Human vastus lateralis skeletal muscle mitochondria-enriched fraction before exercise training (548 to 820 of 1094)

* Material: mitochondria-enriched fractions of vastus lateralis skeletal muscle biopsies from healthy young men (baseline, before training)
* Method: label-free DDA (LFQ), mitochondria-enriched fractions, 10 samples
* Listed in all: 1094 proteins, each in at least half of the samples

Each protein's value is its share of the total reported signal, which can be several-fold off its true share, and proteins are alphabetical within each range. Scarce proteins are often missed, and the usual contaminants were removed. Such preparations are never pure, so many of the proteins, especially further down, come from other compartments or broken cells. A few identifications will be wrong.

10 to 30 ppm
Palmitoyl-protein thioesterase ABHD10, mitochondrial (ABHD10) [Q9NUJ1]; sn-1-specific diacylglycerol lipase ABHD11 (ABHD11) [Q8NFV4]; 3-ketoacyl-CoA thiolase, peroxisomal (ACAA1) [P09110]; Acyl-coenzyme A thioesterase 2, mitochondrial (ACOT2) [P49753]; Fatty acid CoA ligase Acsl3 (ACSL3) [O95573]; Acetyl-coenzyme A synthetase 2-like, mitochondrial (ACSS1) [Q9NUB1]; Actin, alpha cardiac muscle 1 (ACTC1) [P68032]; Alpha-actinin-1 (ACTN1) [P12814]; Inactive ADP-ribosyltransferase ARH2 (ADPRHL1) [Q8NDY3]; Acylglycerol kinase, mitochondrial (AGK) [Q53H12]; Aldehyde dehydrogenase family 3 member A2 (ALDH3A2) [P51648]; Annexin A7 (ANXA7) [P20073]; Apolipoprotein A-IV (APOA4) [P06727]; PRA1 family protein 3 (ARL6IP5) [O75915]; ATP synthase mitochondrial F1 complex assembly factor 1 (ATPAF1) [Q5TC12]; ATP synthase mitochondrial F1 complex assembly factor 2 (ATPAF2) [Q8N5M1]; Methylglutaconyl-CoA hydratase, mitochondrial (AUH) [Q13825]; 2-oxoisovalerate dehydrogenase subunit beta, mitochondrial (BCKDHB) [P21953]; Branched-chain alpha-ketoacid dehydrogenase kinase (BCKDK) [O14874]; Mitochondrial chaperone BCS1 (BCS1L) [Q9Y276]; Flavin reductase (NADPH) (BLVRB) [P30043]; eIF5-mimic protein 1 (BZW2) [Q9Y6E2]; C4b-binding protein alpha chain (C4BPA) [P04003]; Uncharacterized protein C6orf136 (C6orf136) [Q5SQH8]; Caldesmon (CALD1) [Q05682]; Calmodulin-3 (CALM3/CALM2/CALM1) [P0DP25]; Calreticulin (CALR) [P27797]; Calumenin (CALU) [O43852].
Cullin-associated NEDD8-dissociated protein 2 (CAND2) [O75155]; Adenylyl cyclase-associated protein 2 (CAP2) [P40123]; Catalase (CAT) [P04040]; Caveolin-1 (CAV1) [Q03135]; 3-oxoacyl-[acyl-carrier-protein] reductase (CBR4) [Q8N4T8]; Cadherin-13 (CDH13) [P55290]; Cofilin-2 (CFL2) [Q9Y281]; Coiled-coil-helix-coiled-coil-helix domain-containing protein 2 (CHCHD2/CHCHD2P9) [Q9Y6H1]; Mitochondrial intermembrane space import and assembly protein 40 (CHCHD4) [Q8N4Q1]; CDGSH iron-sulfur domain-containing protein 3, mitochondrial (CISD3) [P0C7P0]; Mitochondrial disaggregase (CLPB) [Q9H078]; Cytochrome c oxidase assembly factor 6 homolog (COA6) [Q5JTJ3]; Collagen alpha-1(I) chain (COL1A1) [P02452]; Collagen alpha-1(IV) chain (COL4A1) [P02462]; Catechol O-methyltransferase (COMT) [P21964]; Catechol O-methyltransferase domain-containing protein 1 (COMTD1) [Q86VU5]; Cytochrome c oxidase assembly protein COX11, mitochondrial (COX11) [Q9Y6N1]; Cytochrome c oxidase copper chaperone (COX17) [Q14061]; Cytochrome c oxidase assembly protein COX19 (COX19) [Q49B96]; Cytochrome c oxidase subunit 7A2-like, mitochondrial (COX7A2L) [O14548]; Cathepsin D (CTSD) [P07339]; Cathepsin G (CTSG) [P08311]; Dystroglycan 1 (DAG1) [Q14118]; Dolichyl-diphosphooligosaccharide--protein glycosyltransferase 48 kDa subunit (DDOST) [P39656]; ATP-dependent RNA helicase DDX3X (DDX3X/DDX3Y) [O00571]; Dihydroorotate dehydrogenase (quinone), mitochondrial (DHODH) [Q02127]; Dehydrogenase/reductase SDR family member 7C (DHRS7C) [A6NNS2]; Diablo IAP-binding mitochondrial protein (DIABLO) [Q9NR28].
Dematin (DMTN) [Q08495]; DnaJ homolog subfamily A member 2 (DNAJA2) [O60884]; DnaJ homolog subfamily B member 4 (DNAJB4) [Q9UDY4]; Dynamin-2 (DNM2) [P50570]; Dihydropyrimidinase-related protein 3 (DPYSL3) [Q14195]; Dystrobrevin alpha (DTNA) [Q9Y4J8]; Dual specificity protein phosphatase 3 (DUSP3) [P51452]; Cytoplasmic dynein 1 heavy chain 1 (DYNC1H1) [Q14204]; Enoyl-CoA hydratase domain-containing protein 2, mitochondrial (ECHDC2) [Q86YB7]; Enoyl-CoA hydratase domain-containing protein 3, mitochondrial (ECHDC3) [Q96DC8]; Elongation factor 1-gamma (EEF1G) [P26641]; Eukaryotic translation initiation factor 1 (EIF1/EIF1B) [P41567]; Eukaryotic initiation factor 4A-II (EIF4A2/EIF4A1) [Q14240]; Eukaryotic translation initiation factor 4 gamma 1 (EIF4G1) [Q04637]; Erlin-2 (ERLIN2) [O94905]; Extended synaptotagmin-1 (ESYT1) [Q9BSJ8]; Persulfide dioxygenase ETHE1, mitochondrial (ETHE1) [O95571]; Ezrin (EZR) [P15311]; Oxaloacetate tautomerase FAHD1, mitochondrial (FAHD1) [Q6P587]; Oxaloacetate tautomerase FAHD2A, mitochondrial (FAHD2A/FAHD2B) [Q96GK7]; Protein FAM210A (FAM210A) [Q96ND0]; Phenylalanine--tRNA ligase beta subunit (FARSB) [Q9NSD9]; Fat storage-inducing transmembrane protein 1 (FITM1) [A5D6W6]; Flotillin-1 (FLOT1) [O75955]; Flotillin-2 (FLOT2) [Q14254]; Guanidinoacetate N-methyltransferase (GAMT) [Q14353]; Glutaryl-CoA dehydrogenase, mitochondrial (GCDH) [Q92947]; Glycine cleavage system H protein, mitochondrial (GCSH) [P23434].
Glutaredoxin-related protein 5, mitochondrial (GLRX5) [Q86SX6]; Guanine nucleotide-binding protein G(I)/G(S)/G(T) subunit beta-2 (GNB2) [P62879]; Glycerol-3-phosphate dehydrogenase [NAD(+)], cytoplasmic (GPD1) [P21695]; Glycerol-3-phosphate dehydrogenase 1-like protein (GPD1L) [Q8N335]; GrpE protein homolog 1, mitochondrial (GRPEL1) [Q9HAV7]; G-rich sequence factor 1 (GRSF1) [Q12849]; Glutathione reductase, mitochondrial (GSR) [P00390]; Maleylacetoacetate isomerase (GSTZ1) [O43708]; Glycogenin-1 (GYG1) [P46976]; Histone H1.0 (H1-0) [P07305]; Adenosine 5'-monophosphoramidase HINT3 (HINT3) [Q9NQE9]; High mobility group protein B1 (HMGB1/HMGB1P1) [P09429]; Hydroxymethylglutaryl-CoA lyase, mitochondrial (HMGCL) [P35914]; Heterogeneous nuclear ribonucleoprotein K (HNRNPK) [P61978]; Peroxisomal multifunctional enzyme type 2 (HSD17B4) [P51659]; Inactive hydroxysteroid dehydrogenase-like protein 1 (HSDL1) [Q3SXM5]; Heat shock protein beta-8 (HSPB8) [Q9UJY1]; Iron-sulfur cluster assembly factor IBA57, mitochondrial (IBA57) [Q5T440]; Immunoglobulin-like and fibronectin type III domain-containing protein 1 (IGFN1) [Q86VF2]; Importin subunit alpha-4 (KPNA3) [O00505]; Kinectin (KTN1) [Q86UP2]; Laminin subunit alpha-2 (LAMA2) [P24043]; Laminin subunit gamma-1 (LAMC1) [P11047]; Glutathione S-transferase LANCL1 (LANCL1) [O43813]; Lamin-B2 (LMNB2) [Q03252]; Complex III assembly factor LYRM7 (LYRM7) [Q5U5X0]; Dual specificity mitogen-activated protein kinase kinase 1 (MAP2K1) [Q02750]; Microtubule-associated protein RP/EB family member 2 (MAPRE2) [Q15555].
Microfibrillar-associated protein 5 (MFAP5) [Q13361]; Mitochondrial fission factor (MFF) [Q9GZY8]; Calcium uptake protein 1, mitochondrial (MICU1) [Q9BPX6]; Calcium uptake protein 2, mitochondrial (MICU2) [Q8IYU8]; Mitochondrial intermediate peptidase (MIPEP) [Q99797]; Methylmalonyl-CoA mutase, mitochondrial (MMUT) [P22033]; Large ribosomal subunit protein uL11m (MRPL11) [Q9Y3B7]; Large ribosomal subunit protein uL13m (MRPL13) [Q9BYD1]; Large ribosomal subunit protein uL15m (MRPL15) [Q9P015]; Large ribosomal subunit protein bL19m (MRPL19) [P49406]; Large ribosomal subunit protein uL3m (MRPL3) [P09001]; Large ribosomal subunit protein mL37 (MRPL37) [Q9BZE1]; Large ribosomal subunit protein mL39 (MRPL39) [Q9NYK5]; Large ribosomal subunit protein uL4m (MRPL4) [Q9BYD3]; Large ribosomal subunit protein mL44 (MRPL44) [Q9H9J2]; Large ribosomal subunit protein mL45 (MRPL45) [Q9BRJ2]; Large ribosomal subunit protein mL49 (MRPL49) [Q13405]; Large ribosomal subunit protein mL50 (MRPL50) [Q8N5N7]; Small ribosomal subunit protein mS40 (MRPS18B) [Q9Y676]; Small ribosomal subunit protein mS23 (MRPS23) [Q9Y3D9]; Small ribosomal subunit protein mS25 (MRPS25) [P82663]; Small ribosomal subunit protein mS27 (MRPS27) [Q92552]; Small ribosomal subunit protein mS31 (MRPS31) [Q92665]; Small ribosomal subunit protein mS34 (MRPS34) [P82930]; Small ribosomal subunit protein mS35 (MRPS35) [P82673]; Small ribosomal subunit protein uS5m (MRPS5) [P82675]; Small ribosomal subunit protein uS7m (MRPS7) [Q9Y2R9]; Small ribosomal subunit protein uS9m (MRPS9) [P82933].
Methionine-R-sulfoxide reductase B2, mitochondrial (MSRB2) [Q9Y3D2]; Cytochrome b (MT-CYB) [P00156]; NADH-ubiquinone oxidoreductase chain 2 (MT-ND2) [P03891]; Myosin-11 (MYH11) [P35749]; Myosin light polypeptide 6 (MYL6) [P60660]; Myopalladin (MYPN) [Q86TC9]; NAD(P)H-hydrate epimerase (NAXE) [Q8NCW5]; Nucleolin (NCL) [P19338]; Protein NDRG2 (NDRG2) [Q9UN36]; NADH dehydrogenase [ubiquinone] 1 alpha subcomplex assembly factor 3 (NDUFAF3) [Q9BU61]; NADH dehydrogenase [ubiquinone] 1 alpha subcomplex assembly factor 4 (NDUFAF4) [Q9P032]; NADH dehydrogenase (ubiquinone) complex I, assembly factor 6 (NDUFAF6) [Q330K2]; Puromycin-sensitive aminopeptidase (NPEPPS/NPEPPSL1) [P55786]; Metalloendopeptidase OMA1, mitochondrial (OMA1) [Q96E52]; Mitochondrial inner membrane protein OXA1L (OXA1L) [Q15070]; Succinyl-CoA:3-ketoacid coenzyme A transferase 1, mitochondrial (OXCT1) [P55809]; 3-oxoacyl-[acyl-carrier-protein] synthase, mitochondrial (OXSM) [Q9NWU1]; Proliferation-associated protein 2G4 (PA2G4) [Q9UQ80]; PALM2-AKAP2 fusion protein (PALM2AKAP2) [Q9Y2D5]; Mitochondrial import inner membrane translocase subunit TIM16 (PAM16) [Q9Y3D7]; Programmed cell death 6-interacting protein (PDCD6IP) [Q8WUM4]; Peptide deformylase, mitochondrial (PDF) [Q9HBH1]; [Pyruvate dehydrogenase [acetyl-transferring]]-phosphatase 1, mitochondrial (PDP1) [Q9P0J1]; Profilin-1 (PFN1) [P07737]; Serine/threonine-protein phosphatase PGAM5, mitochondrial (PGAM5) [Q96HS1]; Phosphorylase b kinase regulatory subunit beta (PHKB) [Q93100]; Perilipin-2 (PLIN2) [Q99541]; Mitochondrial-processing peptidase subunit alpha (PMPCA) [Q10713].
Mitochondrial-processing peptidase subunit beta (PMPCB) [O75439]; Polyribonucleotide nucleotidyltransferase 1, mitochondrial (PNPT1) [Q8TCS8]; Inorganic pyrophosphatase 2, mitochondrial (PPA2) [Q9H2U2]; Protein phosphatase PTC7 homolog (PPTC7) [Q8NI37]; 5'-AMP-activated protein kinase catalytic subunit alpha-2 (PRKAA2) [P54646]; cAMP-dependent protein kinase catalytic subunit alpha (PRKACA/PRKACB) [P17612]; cAMP-dependent protein kinase type I-alpha regulatory subunit (PRKAR1A) [P10644]; Interferon-inducible double-stranded RNA-dependent protein kinase activator A (PRKRA) [O75569]; Peroxiredoxin-like 2A (PRXL2A) [Q9BRX8]; Dihydropteridine reductase (QDPR) [P09417]; Ras-related protein Rab-11B (RAB11B/RAB11A) [Q15907]; Ras-related protein Rab-14 (RAB14) [P61106]; Ras-related protein Rab-1B (RAB1B/RAB1C) [Q9H0U4]; Ras-related protein Rab-21 (RAB21) [Q9UL25]; Ras-related protein Rab-5B (RAB5B) [P61020]; Ras-related protein Rab-6A (RAB6A/RAB6B) [P20340]; Small ribosomal subunit protein RACK1 (RACK1) [P63244]; GTP-binding nuclear protein Ran (RAN) [P62826]; Ras-related protein Rap-1A (RAP1A/RAP1B/RAP1BL) [P62834]; Retinol dehydrogenase 13 (RDH13) [Q8NBN7]; Radixin (RDX) [P35241]; 2-iminobutanoate/2-iminopropanoate deaminase (RIDA) [P52758]; Large ribosomal subunit protein uL16 (RPL10) [P27635]; Large ribosomal subunit protein uL1 (RPL10A) [P62906]; Large ribosomal subunit protein uL5 (RPL11) [P62913]; Large ribosomal subunit protein uL11 (RPL12) [P30050]; Large ribosomal subunit protein eL15 (RPL15) [P61313]; Large ribosomal subunit protein uL22 (RPL17) [P18621].
Large ribosomal subunit protein eL18 (RPL18) [Q07020]; Large ribosomal subunit protein uL23 (RPL23A) [P62750]; Large ribosomal subunit protein uL24 (RPL26) [P61254]; Large ribosomal subunit protein uL15 (RPL27A) [P46776]; Large ribosomal subunit protein eL28 (RPL28) [P46779]; Large ribosomal subunit protein eL30 (RPL30) [P62888]; Large ribosomal subunit protein eL31 (RPL31) [P62899]; Large ribosomal subunit protein eL33 (RPL35A) [P18077]; Ribosomal protein uL3-like (RPL3L) [Q92901]; Large ribosomal subunit protein uL18 (RPL5) [P46777]; Large ribosomal subunit protein eL8 (RPL7A) [P62424]; Large ribosomal subunit protein uL2 (RPL8) [P62917]; Large ribosomal subunit protein uL6 (RPL9) [P32969]; Large ribosomal subunit protein P2 (RPLP2) [P05387]; Dolichyl-diphosphooligosaccharide--protein glycosyltransferase subunit 2 (RPN2) [P04844]; Small ribosomal subunit protein eS12 (RPS12) [P25398]; Small ribosomal subunit protein uS15 (RPS13) [P62277]; Small ribosomal subunit protein uS13 (RPS18) [P62269]; Small ribosomal subunit protein uS5 (RPS2) [P15880]; Small ribosomal subunit protein eS1 (RPS3A) [P61247]; Small ribosomal subunit protein eS4, X isoform (RPS4X) [P62701]; Small ribosomal subunit protein uS7 (RPS5) [P46782]; Small ribosomal subunit protein uS4 (RPS9) [P46781]; Small ribosomal subunit protein uS2 (RPSA) [P08865]; Protein S100-A1 (S100A1) [P23297]; Small COPII coat GTPase SAR1B (SAR1B) [Q9Y6B6]; Serine--tRNA ligase, mitochondrial (SARS2) [Q9NP81]; Protein SCO1 homolog, mitochondrial (SCO1) [O75880].
Succinate dehydrogenase [ubiquinone] cytochrome b small subunit, mitochondrial (SDHD) [O14521]; Epimerase family protein SDR39U1 (SDR39U1) [Q9NRG7]; Sideroflexin-1 (SFXN1) [Q9H9B4]; Sideroflexin-4 (SFXN4) [Q6P4A7]; Beta-sarcoglycan (SGCB) [Q16585]; Delta-sarcoglycan (SGCD) [Q92629]; Gamma-sarcoglycan (SGCG) [Q13326]; Serine hydroxymethyltransferase, mitochondrial (SHMT2) [P34897]; NAD-dependent protein deacetylase sirtuin-3, mitochondrial (SIRT3) [Q9NTG7]; NAD-dependent protein deacylase sirtuin-5, mitochondrial (SIRT5) [Q9NXA8]; Monocarboxylate transporter 1 (SLC16A1) [P53985]; Mitochondrial adenyl nucleotide antiporter SLC25A24 (SLC25A24) [Q6NUK1]; Mitochondrial coenzyme A transporter SLC25A42 (SLC25A42) [Q86VD7]; Mitochondrial outer membrane protein SLC25A46 (SLC25A46) [Q96AG3]; ADP/ATP translocase 2 (SLC25A5) [P05141]; Sarcolemmal membrane-associated protein (SLMAP) [Q14BN4]; Alpha-1-syntrophin (SNTA1) [Q13424]; Beta-1-syntrophin (SNTB1) [Q13884]; Sepiapterin reductase (SPR) [P35270]; SPRY domain-containing protein 4 (SPRYD4) [Q8WW59]; Sulfide:quinone oxidoreductase, mitochondrial (SQOR) [Q9Y6N5]; Supervillin (SVIL) [O95425]; Synaptojanin-2-binding protein (SYNJ2BP) [P57105]; TBC1 domain family member 17 (TBC1D17) [Q9HA65]; FAST kinase domain-containing protein 4 (TBRG4) [Q969Z0]; Serotransferrin (TF) [P02787]; Mitochondrial import inner membrane translocase subunit Tim10 (TIMM10) [P62072]; Mitochondrial import inner membrane translocase subunit Tim8 A (TIMM8A) [O60220].
Mitochondrial import inner membrane translocase subunit Tim9 (TIMM9) [Q9Y5J7]; Complex I assembly factor TIMMDC1, mitochondrial (TIMMDC1) [Q9NPL8]; Talin-1 (TLN1) [Q9Y490]; Translation machinery-associated protein 7 (TMA7) [Q9Y2S6]; Transmembrane protein 126A (TMEM126A) [Q9H061]; Transmembrane protein 65 (TMEM65) [Q6PI78]; Transmembrane protein 70, mitochondrial (TMEM70) [Q9BUB7]; Trimethyllysine dioxygenase, mitochondrial (TMLHE) [Q9NVH6]; Thiol S-methyltransferase TMT1A (TMT1A) [Q9H8H3]; Mitochondrial import receptor subunit TOM22 homolog (TOMM22) [Q9NS69]; Mitochondrial import receptor subunit TOM40 homolog (TOMM40) [O96008]; Cdc42-interacting protein 4 (TRIP10) [Q15642]; tRNA methyltransferase 10 homolog C (TRMT10C) [Q7L0Y3]; Elongation factor Ts, mitochondrial (TSFM) [P43897]; Tubulin beta-8 chain (TUBB8) [Q3ZCM7]; Twinfilin-2 (TWF2) [Q6IBS0]; Thioredoxin, mitochondrial (TXN2) [Q99757]; Ubiquitin-conjugating enzyme E2 variant 1 (UBE2V1) [Q13404]; Protein unc-45 homolog B (UNC45B) [Q8IWX7]; Ubiquinol-cytochrome c reductase complex assembly factor 1 (UQCC1) [Q9NVA1]; Xin actin-binding repeat-containing protein 2 (XIRP2) [A4UGR9].